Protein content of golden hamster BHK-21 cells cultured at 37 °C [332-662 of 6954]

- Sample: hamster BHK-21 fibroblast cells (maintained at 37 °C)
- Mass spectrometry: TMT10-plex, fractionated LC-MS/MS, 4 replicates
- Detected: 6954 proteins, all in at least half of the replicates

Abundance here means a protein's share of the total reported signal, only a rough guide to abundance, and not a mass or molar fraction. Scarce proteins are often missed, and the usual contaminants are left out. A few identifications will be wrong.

Rank,Symbol,Description,Share (%)
332,Pcna,Proliferating cell nuclear antigen,0.053
333,Xpo1,Exportin-1,0.053
334,Abce1,ATP-binding cassette sub-family E member 1,0.053
335,Snrnp70,U1 small nuclear ribonucleoprotein 70 kDa,0.053
336,Smc4,Structural maintenance of chromosomes protein,0.053
337,Prpf6,Pre-mRNA-processing factor 6,0.053
338,Psap,Prosaposin,0.053
339,Prkar1a,cAMP-dependent protein kinase type I-alpha regulatory subunit,0.053
340,Ctsb,Cathepsin B,0.053
341,LOC101834409,Cytochrome b-c1 complex subunit 2 mitochondrial,0.053
342,LOC101838958,E3 ubiquitin-protein ligase,0.053
343,Cse1l,Exportin-2,0.053
344,Sec62,Translocation protein SEC62,0.053
345,Nup93,Nuclear pore complex protein Nup93,0.053
346,Idh3b,Isocitrate dehydrogenase,0.053
347,Nudc,Nuclear migration protein nudC,0.052
348,Heatr1,HEAT repeat-containing protein 1,0.052
349,Tars,threonine--tRNA ligase,0.052
350,Ptgfrn,Prostaglandin F2 receptor negative regulator,0.052
351,Fdps,Farnesyl pyrophosphate synthase,0.052
352,LOC101822549,Proteasome subunit alpha type,0.052
353,Ccdc141,Coiled-coil domain-containing protein 141,0.052
354,Atp5c1,ATP synthase subunit gamma,0.052
355,Vdac3,Voltage-dependent anion-selective channel protein 3,0.052
356,Eif2s2,Eukaryotic translation initiation factor 2 subunit 2,0.051
357,Psmc1,26S protease regulatory subunit 4,0.051
358,Rock2,Rho-associated protein kinase,0.051
359,Plod2,procollagen-lysine 5-dioxygenase,0.051
360,Fscn1,Fascin,0.051
361,Farsa,Phenylalanine--tRNA ligase alpha subunit,0.051
362,Nat10,RNA cytidine acetyltransferase,0.051
363,LOC101833232,RNA-splicing ligase RtcB homolog,0.051
364,Khsrp,Far upstream element-binding protein 2,0.051
365,Tln2,Talin-2 isoform X2,0.051
366,Rps8,40S ribosomal protein S8,0.051
367,Tmem214,Transmembrane protein 214,0.051
368,LOC101838863,Nucleoside diphosphate kinase,0.05
369,Diaph1,Protein diaphanous homolog 1 isoform X1,0.05
370,Clic1,Chloride intracellular channel protein,0.05
371,Psmc4,26S proteasome regulatory subunit 6B,0.05
372,Sod1,Superoxide dismutase,0.05
373,Gusb,Beta-glucuronidase,0.05
374,Psmc6,26S protease regulatory subunit 10B,0.05
375,Ddx23,RNA helicase,0.05
376,Mcm4,DNA replication licensing factor MCM4,0.05
377,Mcm2,DNA replication licensing factor MCM2,0.05
378,Rpl32,60S ribosomal protein L32,0.05
379,Lta4h,Leukotriene A(4) hydrolase,0.05
380,Stmn1,Stathmin,0.05
381,Mki67,Proliferation marker protein Ki-67,0.05
382,G6pd,Glucose-6-phosphate 1-dehydrogenase,0.05
383,Ezr,Ezrin,0.049
384,Smarca5,SWI/SNF-related matrix-associated actin-dependent regulator of chromatin subfamily A member 5,0.049
385,Vapa,Vesicle-associated membrane protein-associated protein A,0.049
386,Parva,Alpha-parvin,0.049
387,Canx,Calnexin,0.049
388,Fabp5,Fatty acid-binding protein 5,0.049
389,Dnajc13,DnaJ homolog subfamily C member 13 isoform X1,0.049
390,Akr1b1,Aldo-keto reductase family 1 member B1,0.049
391,Ppid,peptidylprolyl isomerase,0.049
392,Glg1,Golgi apparatus protein 1,0.049
393,Mnda,Myeloid cell nuclear differentiation antigen,0.049
394,Rps10,Small ribosomal subunit protein eS10,0.049
395,Dld,Dihydrolipoyl dehydrogenase,0.049
396,Psat1,Phosphoserine aminotransferase,0.048
397,LOC101843465,Isocitrate dehydrogenase,0.048
398,Nup98,Nuclear pore complex protein Nup98-Nup96,0.048
399,Eif5b,Eukaryotic translation initiation factor 5B,0.048
400,Dlat,Acetyltransferase component of pyruvate dehydrogenase complex,0.048
401,Pum3,Pumilio homolog 3 isoform X3,0.048
402,Sdhb,Succinate dehydrogenase [ubiquinone] iron-sulfur subunit mitochondrial,0.048
403,Poglut1,Protein O-glucosyltransferase 1 isoform X1,0.048
404,Mcm5,DNA replication licensing factor MCM5,0.048
405,Pcyox1,Prenylcysteine oxidase 1,0.048
406,Prdx4,thioredoxin-dependent peroxiredoxin,0.048
407,Nop58,Nucleolar protein 58,0.048
408,Ctsa,Carboxypeptidase,0.048
409,LOC101829440,Large ribosomal subunit protein uL22,0.048
410,LOC101825065,Cytochrome b-c1 complex subunit 1 mitochondrial,0.047
411,Ppic,Peptidyl-prolyl cis-trans isomerase,0.047
412,Spag9,C-Jun-amino-terminal kinase-interacting protein 4,0.047
413,Tbce,Tubulin-specific chaperone E,0.047
414,Mut,Methylmalonyl-CoA mutase mitochondrial,0.047
415,Pfn1,Profilin,0.047
416,Phb,Prohibitin,0.047
417,Lamc1,Laminin subunit gamma-1,0.047
418,Arpc2,Arp2/3 complex 34 kDa subunit,0.047
419,Mcm7,DNA replication licensing factor MCM7,0.047
420,Cnot1,CCR4-NOT transcription complex subunit 1,0.047
421,LOC101837039,Constitutive coactivator of PPAR-gamma-like protein 1,0.047
422,Echs1,Enoyl-CoA hydratase mitochondrial,0.047
423,Prep,Prolyl endopeptidase,0.047
424,Idh1,Isocitrate dehydrogenase,0.047
425,Mdh1,Malate dehydrogenase,0.047
426,Rab10,Ras-related protein Rab-10,0.047
427,Taldo1,Transaldolase,0.047
428,CUNH21orf33,ES1 protein homolog mitochondrial,0.047
429,Igf2bp3,Insulin-like growth factor 2 mRNA-binding protein 3 isoform X2,0.047
430,Cavin4,Muscle-restricted coiled-coil protein,0.046
431,Capn2,Calpain-2 catalytic subunit,0.046
432,Abcf1,ATP-binding cassette sub-family F member 1 isoform X2,0.046
433,Prdx6,Peroxiredoxin-6,0.046
434,Nup214,Nuclear pore complex protein Nup214 isoform X2,0.046
435,LOC101826350,Polyadenylate-binding protein,0.046
436,Impdh2,Inosine-5'-monophosphate dehydrogenase,0.046
437,Csde1,Cold shock domain-containing protein E1 isoform X3,0.046
438,Scarb2,Lysosome membrane protein 2 precursor,0.046
439,Psma3,Proteasome subunit alpha type,0.046
440,Tcerg1,Transcription elongation regulator 1 isoform X5,0.046
441,Dnajc7,DnaJ homolog subfamily C member 7,0.046
442,Gart,Trifunctional purine biosynthetic protein adenosine-3,0.046
443,Ruvbl2,RuvB-like helicase,0.046
444,LOC101841383,60S ribosomal protein L7a,0.046
445,LOC110339759,Large ribosomal subunit protein uL15,0.046
446,Puf60,Poly(U)-binding-splicing factor PUF60,0.046
447,Clpx,ATP-dependent Clp protease ATP-binding subunit clpX-like mitochondrial isoform X1,0.046
448,Rps12,40S ribosomal protein S12,0.046
449,Hnrnpul2,Heterogeneous nuclear ribonucleoprotein U-like protein 2 isoform X1,0.045
450,Anxa4,Annexin,0.045
451,Tmx3,protein disulfide-isomerase,0.045
452,Fxr1,RNA-binding protein FXR1,0.045
453,Tuba4a,Tubulin alpha chain,0.045
454,Ctnna1,Catenin alpha-1,0.045
455,Rpl36,60S ribosomal protein L36,0.045
456,Lima1,LIM domain and actin-binding protein 1,0.045
457,Ola1,Obg-like ATPase 1,0.045
458,Stt3a,Dolichyl-diphosphooligosaccharide--protein glycosyltransferase subunit STT3A,0.045
459,Rpl24,Large ribosomal subunit protein eL24,0.045
460,Hars,Histidine--tRNA ligase cytoplasmic,0.045
461,Eif3e,Eukaryotic translation initiation factor 3 subunit E,0.045
462,Smarcc2,SWI/SNF complex subunit SMARCC2,0.045
463,Ilk,Integrin-linked protein kinase,0.045
464,Eif3i,Eukaryotic translation initiation factor 3 subunit I,0.045
465,Golga4,Golgin subfamily A member 4,0.045
466,Gtf2i,General transcription factor II-I,0.045
467,LOC106021236,60 kDa heat shock protein mitochondrial,0.044
468,Krt18,Keratin type I cytoskeletal 18,0.044
469,Arcn1,Coatomer subunit delta,0.044
470,Lap3,Cytosol aminopeptidase,0.044
471,LOC101834751,Methionine--tRNA ligase cytoplasmic,0.044
472,Psmb7,Proteasome subunit beta,0.044
473,Mtdh,Protein LYRIC,0.044
474,Nucb2,Nucleobindin-2,0.044
475,Ppp2r1a,Serine/threonine-protein phosphatase 2A 65 kDa regulatory subunit A alpha isoform,0.044
476,Itgav,Integrin alpha-V isoform X2,0.044
477,LOC101841963,GMP synthase (glutamine-hydrolyzing),0.044
478,Srsf1,Serine/arginine-rich splicing factor 1,0.044
479,Lrpap1,Alpha-2-macroglobulin receptor-associated protein isoform X1,0.044
480,Kmt2d,[histone H3]-lysine(4) N-methyltransferase,0.044
481,Rps18,Small ribosomal subunit protein uS13,0.043
482,Rpl23,Large ribosomal subunit protein uL14,0.043
483,Acat1,Acetyl-CoA acetyltransferase mitochondrial,0.043
484,Fbl,rRNA 2'-O-methyltransferase fibrillarin,0.043
485,Hmgcs1,Hydroxymethylglutaryl-CoA synthase,0.043
486,Vps35,Vacuolar protein sorting-associated protein 35,0.043
487,Prmt1,type I protein arginine methyltransferase,0.043
488,Caprin1,Caprin-1 isoform X1,0.043
489,Plxnb2,Plexin-B2,0.043
490,Slc16a1,Monocarboxylate transporter 1,0.043
491,Asph,Aspartyl/asparaginyl beta-hydroxylase isoform X2,0.043
492,Cfl1,Cofilin-1,0.043
493,Ubtf,Nucleolar transcription factor 1 isoform X1,0.043
494,Arl6ip5,PRA1 family protein,0.043
495,Eef1b2,Elongation factor 1-beta,0.043
496,Asna1,,0.043
497,Snrpd2,Small nuclear ribonucleoprotein Sm D2,0.043
498,Rdx,Radixin,0.043
499,Flot2,Flotillin,0.043
500,Rps5,Small ribosomal subunit protein uS7,0.043
501,Atp5b,ATP synthase subunit beta,0.042
502,Got1,Aspartate aminotransferase,0.042
503,Sardh,Sarcosine dehydrogenase mitochondrial,0.042
504,Ctsd,Cathepsin D,0.042
505,Tp53bp1,TP53-binding protein 1 isoform X3,0.042
506,Atic,Bifunctional purine biosynthesis protein ATIC,0.042
507,Myo1c,Unconventional myosin-Ic,0.042
508,Hnrnpa0,heterogeneous nuclear ribonucleoprotein A0,0.042
509,Arpc1b,Actin-related protein 2/3 complex subunit,0.042
510,Ak3,GTP:AMP phosphotransferase AK3 mitochondrial,0.042
511,Nasp,Nuclear autoantigenic sperm protein,0.042
512,Usp14,Ubiquitin carboxyl-terminal hydrolase,0.042
513,Comt,Catechol O-methyltransferase,0.042
514,Nedd4,E3 ubiquitin-protein ligase,0.042
515,LOC101842045,NADH-cytochrome b5 reductase,0.042
516,Dpysl2,Dihydropyrimidinase-related protein 2,0.042
517,Rab11b,Ras-related protein Rab-11B,0.042
518,Tcof1,Treacle protein isoform X1,0.041
519,Aifm1,Apoptosis-inducing factor 1 mitochondrial isoform X1,0.041
520,Rpl10a,Ribosomal protein,0.041
521,Rpl21,Large ribosomal subunit protein eL21,0.041
522,Rtn4,Reticulon,0.041
523,Dlst,Dihydrolipoyllysine-residue succinyltransferase component of 2-oxoglutarate dehydrogenase complex mitochondrial,0.041
524,Ywhaz,14-3-3 protein zeta/delta,0.041
525,Psma4,Proteasome subunit alpha type,0.041
526,Rbm25,RNA-binding protein 25,0.041
527,Pdhb,Pyruvate dehydrogenase E1 component subunit beta,0.041
528,LOC101831694,Protein SET,0.041
529,Txnrd1,Thioredoxin reductase 1 cytoplasmic,0.041
530,Dnmt1,DNA (cytosine-5)-methyltransferase,0.041
531,Cdc5l,Cell division cycle 5-like protein,0.041
532,Farsb,phenylalanine--tRNA ligase,0.041
533,Usp7,Ubiquitin carboxyl-terminal hydrolase 7,0.041
534,Acsl1,Long-chain-fatty-acid--CoA ligase,0.041
535,Arpc5,Actin-related protein 2/3 complex subunit 5,0.041
536,Lmnb2,Lamin-B2 isoform X1,0.04
537,Sept7,Septin-7,0.04
538,Pds5b,Sister chromatid cohesion protein PDS5 homolog B isoform X4,0.04
539,Ap2m1,AP-2 complex subunit mu,0.04
540,Acsf2,Medium-chain acyl-CoA ligase ACSF2 mitochondrial,0.04
541,Rcc2,Protein RCC2,0.04
542,Nup133,Nuclear pore complex protein Nup133,0.04
543,Rpl27,60S ribosomal protein L27,0.04
544,Afg3l2,AFG3-like protein 2,0.04
545,Tcp1,T-complex protein 1 subunit alpha,0.04
546,Anxa11,Annexin,0.04
547,Eif4b,Eukaryotic translation initiation factor 4B,0.04
548,Polr2b,DNA-directed RNA polymerase subunit beta,0.04
549,Fam129b,Niban-like protein 1,0.04
550,Ciapin1,Anamorsin,0.04
551,Psma7,Proteasome subunit alpha type,0.04
552,Phgdh,D-3-phosphoglycerate dehydrogenase,0.04
553,Usp15,Ubiquitin carboxyl-terminal hydrolase 15,0.04
554,Sec63,Translocation protein SEC63 homolog,0.04
555,Rpl9,Large ribosomal subunit protein uL6,0.04
556,Nolc1,Nucleolar and coiled-body phosphoprotein 1,0.04
557,Lgmn,Legumain,0.04
558,Cald1,Caldesmon,0.04
559,Ikbip,Inhibitor of nuclear factor kappa-B kinase-interacting protein,0.04
560,Cacna2d1,Voltage-dependent calcium channel subunit alpha-2/delta-1,0.039
561,Nckap1,Nck-associated protein 1,0.039
562,Mcm3,DNA replication licensing factor MCM3,0.039
563,Cul3,Cullin-3,0.039
564,Cap1,Adenylyl cyclase-associated protein,0.039
565,Me2,Malic enzyme,0.039
566,Hsd17b4,Peroxisomal multifunctional enzyme type 2,0.039
567,Timm44,Mitochondrial import inner membrane translocase subunit TIM44,0.039
568,Hnrnpul1,Heterogeneous nuclear ribonucleoprotein U-like protein 1 isoform X3,0.039
569,Suclg1,Succinate--CoA ligase,0.039
570,LOC101837582,Ribosome maturation protein SBDS,0.039
571,Atl3,Atlastin-3,0.039
572,Lman2,Vesicular integral-membrane protein VIP36 isoform X1,0.039
573,Pnn,Pinin,0.039
574,Supt5h,Transcription elongation factor SPT5,0.039
575,Lig3,DNA ligase,0.039
576,Rpsa,Small ribosomal subunit protein uS2,0.039
577,Tagln2,Transgelin,0.039
578,Cacybp,Calcyclin-binding protein,0.038
579,Gigyf2,GRB10-interacting GYF protein 2,0.038
580,G3bp1,Ras GTPase-activating protein-binding protein 1,0.038
581,Syne2,Nesprin-2,0.038
582,Sart1,U4/U6.U5 tri-snRNP-associated protein 1 isoform X1,0.038
583,Cul2,Cullin-2,0.038
584,Myo5a,Unconventional myosin-Va,0.038
585,Btf3,Transcription factor BTF3,0.038
586,Mlec,Malectin,0.038
587,Strap,Serine-threonine kinase receptor-associated protein,0.038
588,Tnc,Tenascin isoform X3,0.038
589,Nup155,Nuclear pore complex protein Nup155,0.038
590,Atp2a2,Calcium-transporting ATPase,0.038
591,Oxct1,Succinyl-CoA:3-ketoacid-coenzyme A transferase,0.038
592,Ptbp1,Polypyrimidine tract-binding protein 1,0.038
593,Rpl30,Large ribosomal subunit protein eL30,0.038
594,App,Amyloid-beta A4 protein,0.038
595,Anxa7,Annexin,0.038
596,Ipo5,Importin-5,0.038
597,Pebp1,Phosphatidylethanolamine-binding protein 1,0.038
598,Dnaja2,DnaJ homolog subfamily A member 2,0.038
599,Eif3d,Eukaryotic translation initiation factor 3 subunit D,0.038
600,Rab6a,Ras-related protein Rab-6A,0.037
601,Nucb1,Nucleobindin-1,0.037
602,Stat3,Signal transducer and activator of transcription,0.037
603,Sh3glb1,Endophilin-B1,0.037
604,Ctnnbl1,Beta-catenin-like protein 1 isoform X2,0.037
605,Tenm3,Teneurin-3,0.037
606,Gtpbp4,Nucleolar GTP-binding protein 1,0.037
607,Acox1,Acyl-coenzyme A oxidase,0.037
608,Sae1,SUMO-activating enzyme subunit 1,0.037
609,Prpf40a,Pre-mRNA-processing factor 40 homolog A isoform X2,0.037
610,LOC101829959,H/ACA ribonucleoprotein complex subunit DKC1,0.037
611,Psmd14,26S proteasome non-ATPase regulatory subunit 14,0.037
612,Ap2b1,AP complex subunit beta,0.037
613,Paics,Multifunctional protein ADE2,0.037
614,Aprt,Adenine phosphoribosyltransferase,0.036
615,Drg1,Developmentally-regulated GTP-binding protein 1,0.036
616,Nup107,Nuclear pore complex protein,0.036
617,Txndc12,Thioredoxin domain-containing protein 12,0.036
618,Nars,Asparagine--tRNA ligase cytoplasmic,0.036
619,Ap3b1,AP-3 complex subunit beta,0.036
620,Psmd6,26S proteasome non-ATPase regulatory subunit 6,0.036
621,Ddx27,RNA helicase,0.036
622,Picalm,Phosphatidylinositol-binding clathrin assembly protein,0.036
623,Rps25,40S ribosomal protein S25,0.036
624,Ap3d1,AP-3 complex subunit delta-1 isoform X2,0.036
625,Cast,Calpastatin,0.036
626,Rpl10,Large ribosomal subunit protein uL16,0.036
627,LOC101841164,Activator of 90 kDa heat shock protein ATPase homolog 1,0.036
628,Htatsf1,HIV Tat-specific factor 1,0.036
629,P4ha2,procollagen-proline 4-dioxygenase,0.036
630,Flot1,Flotillin,0.036
631,Atp6v1c1,V-type proton ATPase subunit C,0.036
632,Myo18a,Unconventional myosin-XVIIIa isoform X4,0.036
633,Ndufv3,NADH dehydrogenase [ubiquinone] flavoprotein 3 mitochondrial isoform X1,0.036
634,Npc2,NPC intracellular cholesterol transporter 2,0.036
635,Dek,Protein DEK,0.036
636,LOC101838853,Aldo-keto reductase family 1 member C13-like,0.035
637,Slc25a4,ADP/ATP translocase,0.035
638,Qars,glutamine--tRNA ligase,0.035
639,Ipo7,Importin-7,0.035
640,Hnrnpf,Heterogeneous nuclear ribonucleoprotein F,0.035
641,Ugp2,UTP--glucose-1-phosphate uridylyltransferase,0.035
642,LOC106022831,Unconventional myosin-Ib isoform X2,0.035
643,Rps23,Small ribosomal subunit protein uS12,0.035
644,Hnrnpr,Heterogeneous nuclear ribonucleoprotein R isoform X2,0.035
645,Erp29,Endoplasmic reticulum resident protein 29,0.035
646,Rps17,Small ribosomal subunit protein eS17,0.035
647,Slc25a5,ADP/ATP translocase,0.035
648,Pfkp,ATP-dependent 6-phosphofructokinase,0.035
649,Ap2a1,AP-2 complex subunit alpha,0.035
650,Ehd4,EH domain-containing protein 4,0.035
651,Neb,Nebulin,0.035
652,Atp6v0a1,V-type proton ATPase subunit a,0.035
653,Bsg,Basigin,0.035
654,Ppa1,Inorganic pyrophosphatase,0.035
655,Vbp1,Prefoldin subunit 3,0.035
656,Snx5,Sorting nexin,0.035
657,Ilf2,Interleukin enhancer-binding factor 2,0.035
658,Ndufs2,NADH dehydrogenase [ubiquinone] iron-sulfur protein 2 mitochondrial,0.035
659,Eif3h,Eukaryotic translation initiation factor 3 subunit H,0.035
660,Iars2,isoleucine--tRNA ligase,0.035
661,Akr1a1,Aldo-keto reductase family 1 member A1,0.035
662,Alcam,CD166 antigen,0.034